== Bos taurus H2BC15 (Histone H2B type 1-N) ==

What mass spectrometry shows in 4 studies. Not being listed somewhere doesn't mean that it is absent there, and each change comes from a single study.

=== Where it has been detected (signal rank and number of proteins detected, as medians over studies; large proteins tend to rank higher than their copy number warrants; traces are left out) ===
blastocyst: rank 71 of 2300 (1 study)
rumen wall: rank 120 of 560 (1 study)
MDBK cells: rank 2000 of 3100 (1 study)
MDBK cells (Bos taurus with Caprine alphaherpesvirus 1): rank 2100 of 3100 (1 study)

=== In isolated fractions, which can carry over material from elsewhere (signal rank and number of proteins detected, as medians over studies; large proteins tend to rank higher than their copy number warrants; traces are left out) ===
blood serum, filter-retained particles: rank 89 of 1100 (1 study)